== hisJ (ABC-type transporter, periplasmic component: PAAT family) in Cupriavidus necator ==

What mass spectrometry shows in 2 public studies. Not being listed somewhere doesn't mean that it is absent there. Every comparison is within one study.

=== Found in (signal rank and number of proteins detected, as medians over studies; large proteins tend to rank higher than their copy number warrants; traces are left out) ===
• cultured cells; #750 of 4100 (1 study)

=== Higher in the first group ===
• Cupriavidus necator H16 strain 2071 autotrophic cultures | 5% CO2 vs 0.05% CO2 | 2.2-fold (n=3)

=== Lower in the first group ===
• Cupriavidus necator H16 cells from substrate-limited chemostats | dilution rate 0.25 per h vs 0.05 per h, both fructose-limited | 4-fold (n=4)